== LSM7 homolog, U6 small nuclear RNA and mRNA degradation associated (LSM7), Equus caballus ==

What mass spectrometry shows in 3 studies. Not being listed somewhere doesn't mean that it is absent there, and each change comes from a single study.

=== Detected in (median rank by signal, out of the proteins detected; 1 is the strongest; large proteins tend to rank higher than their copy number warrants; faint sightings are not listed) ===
superficial digital flexor tendon [rank 1500 of 4600 (1 study)]
endometrium [rank 1400 of 2000 (1 study)]
myofibroblasts [rank 1800 of 3200 (1 study)]
common digital extensor tendon [rank 2100 of 3800 (1 study)]
deep digital flexor tendon [rank 2500 of 3900 (1 study)]